Negative-mode metabolites in cooked beef from pasture-finished versus grain-finished Black Angus cattle

Pectoralis profundus muscle from Black Angus cattle finished either on rangeland forage and hay or on grain in a feedlot was cooked as patties and profiled by untargeted reversed-phase LC-MS/MS in negative ion mode. Forage diets supply more alpha-linolenic acid and plant phenolics, and rumen fermentation of fibre yields odd-chain fatty acids. The pasture-finished cattle were also older and came from a different region and slaughter facility.

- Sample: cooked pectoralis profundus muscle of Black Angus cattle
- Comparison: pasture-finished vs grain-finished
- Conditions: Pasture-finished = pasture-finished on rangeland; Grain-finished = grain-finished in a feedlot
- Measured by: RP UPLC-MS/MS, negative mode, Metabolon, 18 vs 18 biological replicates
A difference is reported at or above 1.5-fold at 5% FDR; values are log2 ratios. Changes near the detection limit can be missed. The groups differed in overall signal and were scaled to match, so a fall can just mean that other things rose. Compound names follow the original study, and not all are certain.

Of 149 compounds compared, 33 were higher and 22 lower in “Pasture-finished” than in “Grain-finished”.

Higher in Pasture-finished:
EPA: +3.3, 18/18 agree; FA 18:3: +3.0, 18/18 agree; FA 15:0: +2.8, 18/18 agree; 4-Ethylphenyl sulfate: +2.3, 18/18 agree; LPG 18:3 (tentative): +2.0, 17/18 agree; Phenol sulfate: +2.0, 18/18 agree; FA 19:1: +1.7, 18/18 agree; p-Cresol glucuronide (tentative): +1.6, 18/18 agree; Nonadecanoic acid: +1.5, 18/18 agree; FA 16:2: +1.5, 18/18 agree; DHA: +1.5, 18/18 agree; Pentadecanoic acid: +1.4, 18/18 agree; LPG 18:2 (tentative): +1.4, 18/18 agree; FA 17:1: +1.3, 17/18 agree; Palmitoleic acid: +1.2, 15/18 agree; FA 17:0: +1.2, 18/18 agree; Uric acid: +1.1, 18/18 agree; 3-Phosphoglyceric acid: +1.1, 15/18 agree; LPS 18:1: +1.0, 16/18 agree; FA 19:0: +0.9, 17/18 agree; Aconitic acid: +0.9, 16/18 agree; Dihydrouracil: +0.9, 16/18 agree; Indoxyl sulfate: +0.8, 18/18 agree; FA 14:1: +0.8, 15/18 agree; Myristic acid: +0.8, 14/18 agree; 5-Methyluridine: +0.8, 17/18 agree; FA 22:1: +0.8, 17/18 agree; Catechol sulfate: +0.7, 18/18 agree; 13-HODE or 9-HODE: +0.7, 16/18 agree; p-Cresol sulfate: +0.7, 18/18 agree.
FA 14:2 (tentative): +0.7, 15/18 agree; 12-HETE: +0.7, 17/18 agree; Behenic acid (tentative): +0.6, 17/18 agree.

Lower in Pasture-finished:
IMP: -2.4, 17/18 agree; 4-Methylcatechol sulfate: -2.3, 18/18 agree; Sulfate (tentative): -2.0, 18/18 agree; S-(1,2-Dicarboxyethyl)glutathione: -1.9, 17/18 agree; GMP: -1.4, 17/18 agree; Linoleoyl ethanolamide: -1.4, 18/18 agree; 4-Hydroxynonenal-glutathione: -1.4, 18/18 agree; 4-Hydroxyphenylpyruvic acid: -1.3, 18/18 agree; Phenyllactic acid: -1.3, 18/18 agree; Isoleucylglycine: -1.2, 18/18 agree; 1,5-Anhydroglucitol: -1.2, 17/18 agree; Butyrylglycine: -1.2, 17/18 agree; Pyrraline: -1.1, 18/18 agree; 2-Hydroxy-3-methylvaleric acid: -1.1, 16/18 agree; 3-Hydroxyoctanoic acid: -1.1, 17/18 agree.
S-Adenosylhomocysteine: -1.0, 17/18 agree; 3-(4-Hydroxyphenyl)lactic acid: -1.0, 18/18 agree; FA 22:4: -1.0, 18/18 agree; 4-Methyl-2-oxopentanoic acid: -0.9, 18/18 agree; 4-Pyridoxic acid: -0.8, 18/18 agree; Indolelactic acid: -0.8, 18/18 agree; Pantothenic acid: -0.7, 18/18 agree.

EPA, DHA, an 18:3 fatty acid and the odd-chain fatty acids 15:0 and 17:0 are higher in pasture-finished beef, as expected from forage-derived omega-3 fat and fibre-driven rumen fermentation. Microbial phenol conjugates such as 4-ethylphenyl sulfate and phenol sulfate are also higher, while IMP and GMP are lower. Differences in age, origin and processing accompany the diet difference.